Title: Macaca fascicularis A0A2K5VBI1 – Testis cDNA, clone: QtsA-19047, similar to human G protein pathway suppressor 1 (GPS1), transcriptvariant 1

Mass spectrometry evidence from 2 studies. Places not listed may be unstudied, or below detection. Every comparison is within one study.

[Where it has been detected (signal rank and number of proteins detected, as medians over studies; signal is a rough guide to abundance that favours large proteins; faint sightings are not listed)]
  spinal cord | #860 of 5200 (1 study)
  cerebral cortex | #1100 of 5300 (1 study)
  liver | #1900 of 4300 (1 study)